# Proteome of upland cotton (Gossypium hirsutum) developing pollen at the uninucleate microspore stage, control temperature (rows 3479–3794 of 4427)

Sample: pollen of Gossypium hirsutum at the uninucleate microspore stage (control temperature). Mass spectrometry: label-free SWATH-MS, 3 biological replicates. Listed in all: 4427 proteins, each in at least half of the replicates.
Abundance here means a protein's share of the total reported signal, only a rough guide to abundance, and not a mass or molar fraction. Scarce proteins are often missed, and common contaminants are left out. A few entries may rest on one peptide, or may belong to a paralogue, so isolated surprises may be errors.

LOC107938919 (Glycosyltransferase): 11 ppm; LOC107947461 (Fasciclin-like arabinogalactan protein 21): 11 ppm; A0A1U8HTD7: 11 ppm; LOC107909288 (mannan endo-1,4-beta-mannosidase): 11 ppm; LOC107919902 (Uclacyanin-3): 11 ppm; LOC107929397 (Splicing factor 3B subunit 1-like): 11 ppm; LOC107928928 (Squalene synthase): 11 ppm; LOC107929497 (Outer envelope pore protein 37, chloroplastic): 11 ppm; LOC107891631 (Acetylornithine aminotransferase, mitochondrial): 11 ppm; A0A1U8KBV9: 11 ppm; LOC107899733 (Uncharacterized protein): 11 ppm; LOC107958686 (Uncharacterized protein At2g34160): 11 ppm; LOC107963804 (Mitogen-activated protein kinase): 11 ppm; LOC107900852 (Protein transport Sec1a isoform X1): 11 ppm; LOC107928653 (Glycine cleavage system H protein): 11 ppm; LOC107945902 (Cytochrome b5): 11 ppm; A0A1U8PN64: 11 ppm; LOC107938749 (O-fucosyltransferase family protein): 11 ppm; LOC107958208 (Protein FREE1): 11 ppm; LOC107945119 (L-galactose dehydrogenase): 11 ppm; LOC107959211 (RuvB-like helicase): 11 ppm; LOC107886583 (2-methylene-furan-3-one reductase): 11 ppm; A0A1U8N805: 11 ppm; A0A1U8L9K0: 11 ppm; A0A1U8JJN3: 11 ppm; LOC107957790 (Uncharacterized protein isoform X1): 11 ppm.
LOC107957367 (ATPase GET3B isoform X1): 11 ppm; LOC107962490 (Ubiquitin-fold modifier 1): 11 ppm; LOC107912942 (Delta(3,5)-Delta(2,4)-dienoyl-CoA isomerase, peroxisomal): 11 ppm; LOC107938280 (50S ribosomal protein L13, chloroplastic): 10 ppm; LOC107957249 (Remorin): 10 ppm; LOC107958034 (Ubiquitin thioesterase OTU): 10 ppm; LOC107948915 (NADPH-dependent aldo-keto reductase, chloroplastic): 10 ppm; A0A1U8K7A1: 10 ppm; A0A1U8N4Q7: 10 ppm; LOC107898883 (Serine/threonine-protein phosphatase): 10 ppm; LOC107952885 (Succinate--CoA ligase [ADP-forming] subunit beta, mitochondrial): 10 ppm; LOC107936222 (Cytochrome b5): 10 ppm; Mn-SOD (Superoxide dismutase): 10 ppm; LOC107955219 (Uncharacterized protein): 10 ppm; A0A1U8N3A2: 10 ppm; LOC107927806 (Endo-1,31,4-beta-D-glucanase): 10 ppm; LOC107929602 (Alpha-1,3-mannosyl-glycoprotein 2-beta-N-acetylglucosaminyltransferase): 10 ppm; LOC107937951 (Exosome complex exonuclease RRP46 homolog): 10 ppm; LOC107926738 (GPI-anchor transamidase isoform X2): 10 ppm; LOC107949098 (Chaperone protein dnaJ 10 isoform X1): 10 ppm; LOC107960443 (Probable alpha,alpha-trehalose-phosphate synthase [UDP-forming] 7): 10 ppm; LOC107923881 (Rho-N domain-containing protein 1, chloroplastic): 10 ppm; LOC107949073 (50S ribosomal protein L12, chloroplastic): 10 ppm; LOC107893261 (Histone H2A): 10 ppm; LOC107927979 (Uncharacterized protein): 10 ppm; A0A1U8NVE7: 10 ppm.
LOC107891005 (Uncharacterized protein isoform X1): 10 ppm; ADF1 (Actin depolymerizing factor): 10 ppm; A0A1U8PP22: 10 ppm; LOC107953773 (ATP synthase subunit b', chloroplastic): 10 ppm; A0A1U8PQC2: 10 ppm; LOC107929076 (Small ribosomal subunit protein eS1): 10 ppm; LOC107943466 (Nuclear pore complex protein NUP155): 10 ppm; LOC107907507 (Peptidyl-prolyl cis-trans isomerase): 10 ppm; LOC107924205 (Serine/arginine-rich splicing factor 11): 10 ppm; LOC107961354 (Adenylate kinase isoenzyme 6 homolog): 10 ppm; LOC107914157 (Methyl-CpG-binding domain-containing protein 11 isoform X1): 10 ppm; LOC107918029 (Protein ESSENTIAL FOR POTEXVIRUS ACCUMULATION 1 isoform X1): 10 ppm; LOC107904465 (Long-chain-fatty-acid--CoA ligase): 10 ppm; LOC107889515 (Protein QUIRKY-like): 10 ppm; A0A1U8MXU1: 10 ppm; LOC107924637 (Glycine cleavage system H protein): 10 ppm; LOC107928528 (Protein FAM136A): 10 ppm; LOC107940993 (Heat shock factor-binding protein isoform X1): 10 ppm; A0A1U8M2Z4: 10 ppm; LOC107962338 (sarcosine oxidasee (formaldehyde-forming)): 10 ppm; A0A1U8HNK4: 10 ppm; LOC107963908 (ABC transporter F family member 1): 10 ppm; A0A1U8PWG2: 10 ppm; LOC107939201 (Sodium/calcium exchanger NCL): 10 ppm; LOC107922216 (Pentatricopeptide repeat-containing protein At1g80270, mitochondrial): 9.9 ppm; LOC107963840 (6-phosphofructo-2-kinase/fructose-2, 6-bisphosphatase isoform X1): 9.9 ppm.
LOC107937073 (Uncharacterized protein At5g01610): 9.9 ppm; LOC107913328 (UTP--glucose-1-phosphate uridylyltransferase): 9.9 ppm; LOC107951724 (Haloacid dehalogenase-like hydrolase domain-containing protein At4g39970): 9.9 ppm; LOC107944052 (phosphoglucomutase (alpha-D-glucose-1,6-bisphosphate-dependent)): 9.9 ppm; LOC107898797 (Probable beta-D-xylosidase 5): 9.9 ppm; LOC107929448 (Conserved oligomeric Golgi complex subunit 6): 9.8 ppm; A0A1U8J6N9: 9.8 ppm; LOC107927755 (26S proteasome non-ATPase regulatory subunit 1 homolog): 9.8 ppm; LOC107917821 (Fimbrin-1 isoform X1): 9.8 ppm; LOC107926717 (malate dehydrogenase): 9.8 ppm; A0A1U8PU47: 9.8 ppm; A0A1U8KR78: 9.8 ppm; A0A1U8LZ20: 9.8 ppm; LOC107951232 (DExH-box ATP-dependent RNA helicase DExH14 isoform X1): 9.8 ppm; LOC107937766 (Protein BOLA4, chloroplastic/mitochondrial): 9.8 ppm; LOC107909433 (Aldehyde dehydrogenase): 9.8 ppm; LOC107948762 (non-specific serine/threonine protein kinase): 9.8 ppm; LOC107916281 (Transcription factor RF2b): 9.8 ppm; LOC107955681 (Uncharacterized protein YwbO): 9.8 ppm; LOC107946832 (Probable ADP-ribosylation factor GTPase-activating protein AGD9): 9.8 ppm; LOC107940825 (Monosaccharide-sensing protein 2): 9.7 ppm; LOC107959928 (Chaperone protein dnaJ 15): 9.7 ppm; LOC107940531 (Malate dehydrogenase): 9.7 ppm; LOC107920229 (Lipoyl synthase, mitochondrial): 9.7 ppm; LOC107922138 (Non-specific lipid transfer protein GPI-anchored 1): 9.7 ppm; LOC107958724 (Cell wall hydroxyproline-rich glycoprotein): 9.7 ppm.
LOC107929891 (Desiccation-related protein PCC13-62): 9.7 ppm; LOC107943985 (60S acidic ribosomal protein P2-1): 9.7 ppm; LOC107944094 (LOW QUALITY PROTEIN: bifunctional dethiobiotin synthetase/7,8-diamino-pelargonic acid aminotransferase, mitochondrial): 9.7 ppm; LOC107933744 (DNA-binding protein S1FA): 9.6 ppm; LOC107949064 (Protein transport protein Sec61 subunit beta): 9.6 ppm; LOC107938660 (Malate dehydrogenase): 9.6 ppm; LOC107905868 (Chlorophyll a-b binding protein, chloroplastic): 9.6 ppm; LOC107957631 (Protein MOS2): 9.6 ppm; LOC107946256 (ALBINO3-like protein 1, chloroplastic): 9.6 ppm; LOC107906062 (25.3 kDa vesicle transport protein isoform X1): 9.6 ppm; LOC107926851 (DnaJ protein ERDJ3B): 9.6 ppm; LOC107955064 (AUGMIN subunit 2): 9.6 ppm; LOC107946628 (Calnexin homolog): 9.6 ppm; LOC107941414 (FGGY carbohydrate kinase domain-containing protein): 9.5 ppm; LOC107938439 (THO complex subunit 4A): 9.5 ppm; LOC107927951 (Ubiquitin recognition factor in ER-associated degradation protein 1 isoform X1): 9.5 ppm; LOC107917889 (Probable 2,3-bisphosphoglycerate-independent phosphoglycerate mutase): 9.5 ppm; LOC107886536 (Paramyosin): 9.5 ppm; LOC107891107 (Interactor of constitutive active ROPs 2, chloroplastic isoform X1): 9.5 ppm; A0A1U8KIE0: 9.5 ppm; LOC107962627 (Uncharacterized protein At2g34160): 9.5 ppm; LOC107887214 (Uncharacterized protein): 9.5 ppm; LOC107920789 (DNA replication licensing factor MCM4): 9.4 ppm; LOC107906960 (Probable transcriptional regulatory protein At2g25830): 9.4 ppm; LOC107933242 (Protein pleiotropic regulatory locus 1): 9.4 ppm; LOC107906479 (Late embryogenesis abundant protein 1): 9.4 ppm.
LOC107930000 (PGR5-like protein 1B, chloroplastic): 9.4 ppm; A0A1U8P8V4: 9.4 ppm; LOC107951801 (DNA gyrase subunit B): 9.4 ppm; LOC107955231 (U6 snRNA-associated Sm-like protein LSm5): 9.4 ppm; LOC107957134 (5'-deoxynucleotidase): 9.4 ppm; A0A1U8NCE4: 9.3 ppm; A0A1U8J893: 9.3 ppm; LOC107906449 (H(+)-exporting diphosphatase): 9.3 ppm; UGPase (UTP--glucose-1-phosphate uridylyltransferase): 9.3 ppm; LOC107953643 (Monocopper oxidase-like protein SKS1): 9.3 ppm; LOC107914182 (Glyceraldehyde-3-phosphate dehydrogenase): 9.3 ppm; LOC107948709 (Uncharacterized protein): 9.3 ppm; LOC107904866 (SH3 domain-containing protein 1): 9.3 ppm; LOC107935017 (Polyadenylate-binding protein): 9.3 ppm; LOC107928441 (Ferredoxin): 9.3 ppm; NiR (Ferredoxin--nitrite reductase, chloroplastic): 9.2 ppm; LOC107928968 (Armadillo repeat-containing protein 6): 9.2 ppm; LOC107960079 (Transmembrane emp24 domain-containing protein p24delta9): 9.2 ppm; LOC107937632 (Abscisic acid receptor PYL8-like): 9.2 ppm; LOC107946848 (RING-type E3 ubiquitin transferase): 9.2 ppm; LOC107954732 (Ras-related protein RABB1c-like): 9.2 ppm; CPR2 (NADPH--cytochrome P450 reductase): 9.2 ppm; LOC107918101 (alcohol dehydrogenase): 9.2 ppm; LOC107886195 (Ras-related protein RABE1c): 9.1 ppm; LOC107951304 (NifU-like protein 1, chloroplastic): 9.1 ppm; LOC107928129 (Fra a 1-associated protein): 9.1 ppm.
LOC107930453 (60S acidic ribosomal protein P1): 9.1 ppm; LOC107901226 (Phosphatidylinositol/phosphatidylcholine transfer protein SFH12 isoform X2): 9.1 ppm; LOC107942653 (Exocyst complex component SEC10b isoform X1): 9.1 ppm; LOC107903355 (Sulfotransferase): 9.1 ppm; LOC107898345 (Guanosine nucleotide diphosphate dissociation inhibitor): 9.1 ppm; LOC107911281 (H/ACA ribonucleoprotein complex subunit GAR1): 9.1 ppm; LOC107935028 (O-acyltransferase WSD1): 9.1 ppm; LOC107913595 (Probable pectinesterase/pectinesterase inhibitor 51): 9.1 ppm; LOC107890549 (hydroxyacylglutathione hydrolase): 9.1 ppm; LOC107961528 (Ras-related protein RABA1f): 9 ppm; A0A1U8HI02: 9 ppm; LOC107963818 (ABC transporter B family member 25, mitochondrial): 9 ppm; LOC107904796 (Protein unc-13 homolog): 9 ppm; LOC107912817 (Ferredoxin--NADP reductase, chloroplastic): 9 ppm; LOC107928335 (Nascent polypeptide-associated complex subunit beta): 9 ppm; LOC107961431 (Ras-related protein RABC1): 9 ppm; LOC107890612 (Probable ADP-ribosylation factor GTPase-activating protein AGD9 isoform X1): 8.9 ppm; LOC107925450 (Malate dehydrogenase): 8.9 ppm; LOC107941987 (Protein disulfide-isomerase 5-3): 8.9 ppm; LOC107890528 (DRBM domain-containing protein): 8.9 ppm; LOC107939107 (NADH kinase): 8.9 ppm; LOC107907241 (Probable inactive receptor kinase At2g26730): 8.8 ppm; LOC107963773 (Tubulin beta chain): 8.8 ppm; A0A1U8N0W2: 8.8 ppm; LOC107920401 (non-specific serine/threonine protein kinase): 8.8 ppm; LOC107914467 (glucose-6-phosphate 1-epimerase): 8.8 ppm.
LOC107956342 (Auxin-induced in root cultures protein 12): 8.8 ppm; LOC107937312 (Serine-aspartate repeat-containing protein F): 8.8 ppm; LOC107929954 (40S ribosomal protein S3): 8.8 ppm; LOC107920051 (Biotin carboxyl carrier protein of acetyl-CoA carboxylase): 8.8 ppm; A0A1U8HTF8: 8.8 ppm; LOC107914841 (Protein disulfide isomerase pTAC5, chloroplastic): 8.8 ppm; A0A1U8MY79: 8.7 ppm; LOC107924061 (Cathepsin B-like protease 3 isoform X2): 8.7 ppm; LOC107898324 (Anther-specific protein LAT52): 8.7 ppm; LOC107924399 (Vacuolar protein sorting-associated protein 35): 8.7 ppm; LOC107955238 (Uncharacterized protein): 8.7 ppm; LOC107961836 ((S)-2-hydroxy-acid oxidase): 8.7 ppm; LOC107936255 (Pre-mRNA-splicing factor SLU7): 8.7 ppm; LOC107901650 (ER membrane protein complex subunit 4): 8.7 ppm; LOC107913961 (Large ribosomal subunit protein uL18c): 8.7 ppm; LOC107959523 (E3 ubiquitin-protein ligase RNF170): 8.7 ppm; LOC107925122 (Ubiquitin domain-containing protein 7SL RNA1): 8.7 ppm; LOC107896026 (Serine/threonine-protein kinase BLUS1): 8.7 ppm; psaC (Photosystem I iron-sulfur center): 8.7 ppm; LOC107957255 (Digalactosyldiacylglycerol synthase 2, chloroplastic): 8.6 ppm; LOC107954830 (Eukaryotic peptide chain release factor subunit 1-3): 8.6 ppm; LOC107912571 (60S ribosomal protein L13a-4): 8.6 ppm; LOC107928387 (Olee1-like protein): 8.6 ppm; LOC107944997 (Uncharacterized protein): 8.6 ppm; LOC107901343 (ATPase family AAA domain-containing protein 3C): 8.6 ppm; LOC107911974 (Actin-depolymerizing factor 10-like): 8.6 ppm.
LOC107922844 (Probable methyltransferase PMT27 isoform X1): 8.6 ppm; A0A1U8ILQ0: 8.6 ppm; LOC107930044 (Superoxide dismutase copper chaperone): 8.6 ppm; LOC107910305 (Uncharacterized protein isoform X1): 8.5 ppm; LOC107905529 (Protein FREE1): 8.5 ppm; LOC107888622 (Transcription factor PRE5): 8.5 ppm; A0A1U8L5T7: 8.5 ppm; LOC107945198 (Ras-related protein RABA2a): 8.5 ppm; LOC107910365 (Floral homeotic protein PMADS 2-like): 8.5 ppm; A0A1U8L8X9: 8.5 ppm; LOC107946662 (Protein IWS1 homolog 1): 8.5 ppm; LOC107910223 (Protein DCL homolog, chloroplastic isoform X1): 8.5 ppm; LOC107927068 (60S ribosomal protein L22-2): 8.5 ppm; LOC107913632 (UDP-glucuronate decarboxylase): 8.5 ppm; LOC107927325 (Acetolactate synthase small subunit 2, chloroplastic): 8.5 ppm; LOC107931570 (tRNA (guanine-N(7)-)-methyltransferase non-catalytic subunit): 8.5 ppm; LOC107906860 (Protein MEMO1): 8.5 ppm; LOC107958051 (Ran-binding protein 1 homolog b): 8.4 ppm; A0A1U8NHL9: 8.4 ppm; LOC107929544 (CLP protease regulatory subunit CLPX1, mitochondrial isoform X5): 8.4 ppm; LOC107945380 (Villin-2): 8.3 ppm; A0A1U8K6E4: 8.3 ppm; LOC107924592 (CTP synthase): 8.3 ppm; LOC107911368 (Pectinesterase): 8.3 ppm; cox1 (Cytochrome c oxidase subunit 1): 8.3 ppm; LOC107958226 (Tubulin beta chain): 8.3 ppm.
LOC107958445 (Plasma membrane ATPase): 8.2 ppm; LOC107951927 (Protein MODIFIED TRANSPORT TO THE VACUOLE 1): 8.2 ppm; LOC107939683 (La-related protein 6B): 8.2 ppm; LOC107921119 (Probable plastid-lipid-associated protein 4, chloroplastic): 8.2 ppm; A0A1U8NW86: 8.2 ppm; LOC107951019 (GDSL esterase/lipase At1g29670): 8.2 ppm; LOC107890785 (Molybdate-anion transporter): 8.2 ppm; LOC107906692 (Ferredoxin): 8.2 ppm; LOC107929938 (Dephospho-CoA kinase): 8.2 ppm; LOC107937941 (Centromere protein O isoform X1): 8.2 ppm; A0A1U8NZ89: 8.1 ppm; LOC107945394 (Ras-related protein RABH1e): 8.1 ppm; LOC107960930 (Peroxisomal and mitochondrial division factor 1): 8.1 ppm; LOC107917952 (Tubulin beta chain): 8.1 ppm; LOC107925511 (Complex III subunit 9): 8.1 ppm; LOC107889376 (Arginine/serine-rich coiled-coil protein 2 isoform X1): 8.1 ppm; LOC107930179 (Thylakoid lumenal 17.4 kDa protein, chloroplastic): 8.1 ppm; LOC107909842 (REF/SRPP-like protein At1g67360): 8.1 ppm; LOC107901788 (Plectin isoform X6): 8.1 ppm; LOC107946741 (Ferredoxin C 2, chloroplastic): 8.1 ppm; LOC107957008 (Phosducin-like protein 3): 8.1 ppm; LOC107927595 (LOW QUALITY PROTEIN: SUN domain-containing protein 2): 8.1 ppm; LOC107899409 (Syntaxin-121): 8 ppm; LOC107901235 (Probable polyol transporter 6): 8 ppm; LOC107941017 (ESCRT-related protein CHMP1B): 8 ppm; LOC107935079 (U2 small nuclear ribonucleoprotein B'' 2): 8 ppm.
LOC107913513 (non-specific serine/threonine protein kinase): 8 ppm; LOC107923711 (LIM domain-containing protein PLIM2b): 8 ppm; LOC107924414 (Proline iminopeptidase): 8 ppm; LOC107925839 (Ankyrin repeat and SAM domain-containing protein 6): 8 ppm; LOC107958201 (DNA/RNA-binding protein Alba-like domain-containing protein): 8 ppm; LOC107898358 (Uncharacterized protein isoform X2): 7.9 ppm; A0A1U8PSM6: 7.9 ppm; LOC107936360 (Translin-associated protein X isoform X2): 7.9 ppm; LOC107905873 (DNA replication licensing factor MCM3): 7.9 ppm; LOC107928811 (Photosystem II repair protein PSB27-H1, chloroplastic): 7.9 ppm; LOC107922178 (non-reducing end alpha-L-arabinofuranosidase): 7.9 ppm; LOC107957634 (Cytochrome c): 7.9 ppm; LOC107951796 (HIV Tat-specific factor 1 homolog isoform X3): 7.9 ppm; LOC107935845 (Protein ABA DEFICIENT 4, chloroplastic isoform X1): 7.9 ppm; LOC107886419 (Pathogenesis-related thaumatin-like protein 3.5): 7.9 ppm; A0A1U8N0I7: 7.9 ppm; A0A2S1TJH9 (TGACG motif-binding factor 9.1): 7.9 ppm; LOC107957194 (Endochitinase EP3): 7.9 ppm; A0A1U8IUW2: 7.9 ppm; ADF7 (Actin depolymerizing factor 7): 7.9 ppm; LOC107903943 (Microtubule-associated protein 70-4): 7.9 ppm; LOC107943445 (Coiled-coil-helix-coiled-coil-helix domain-containing protein 3, mitochondrial-like): 7.8 ppm; LOC107913096 (Vicilin-like seed storage protein At2g18540): 7.8 ppm; LOC107911638 (Annexin): 7.8 ppm; LOC107912809 (Uncharacterized protein): 7.8 ppm; A0A1U8NPE7: 7.8 ppm.
LOC107913173 (Monocopper oxidase-like protein SKS1): 7.7 ppm; LOC107949750 (Protein CHAPERONE-LIKE PROTEIN OF POR1, chloroplastic): 7.7 ppm; A0A1U8KI52: 7.7 ppm; LOC107920704 (Peptidyl-prolyl cis-trans isomerase): 7.7 ppm; LOC107939888 (Light-harvesting complex-like protein 3 isotype 2, chloroplastic): 7.7 ppm; A0A1U8L1V2: 7.7 ppm; LOC107914696 (Plant UBX domain-containing protein 11): 7.7 ppm; LOC107929330 (Vesicle-associated protein 2-1 isoform X3): 7.7 ppm; LOC107898636 (Kinesin-like protein KIN-14B isoform X2): 7.6 ppm; LOC107913542 (Cysteine protease RD19A): 7.6 ppm; LOC107945295 (Bifunctional purine biosynthesis protein PurH): 7.6 ppm; LOC107905996 (Inositol-1-monophosphatase): 7.6 ppm; LOC107946892 (LOW QUALITY PROTEIN: probable beta-1,4-xylosyltransferase IRX10L): 7.6 ppm; LOC107922459 (Glyceraldehyde-3-phosphate dehydrogenase): 7.6 ppm; LOC107950543 (Norbelladine synthase): 7.6 ppm; LOC107948329 (phosphoribosylformylglycinamidine synthase): 7.6 ppm; LOC107948228 (Large ribosomal subunit protein mL46): 7.6 ppm; LOC107899466 (Translin): 7.6 ppm; LOC107947359 (Arabinosyltransferase XEG113): 7.6 ppm; LOC107925655 (Serine/threonine-protein phosphatase): 7.5 ppm; LOC107949212 (Prolyl endopeptidase): 7.5 ppm; LOC107906719 (DNA damage-repair/toleration protein DRT100): 7.5 ppm; LOC107922705 (RING-type E3 ubiquitin transferase): 7.5 ppm; LOC107927284 (Acyl-CoA-binding domain-containing protein 4): 7.5 ppm; LOC107923076 (Photosystem I reaction center subunit IV B, chloroplastic): 7.5 ppm; LOC107923704 (Mitochondrial phosphate carrier protein 3, mitochondrial): 7.5 ppm.
LOC107896796 (Lysine--tRNA ligase): 7.5 ppm; LOC107962619 (DUF3119 family protein): 7.5 ppm; A0A1U8JUF3: 7.5 ppm; PPD1 (PsbP domain protein 1): 7.4 ppm.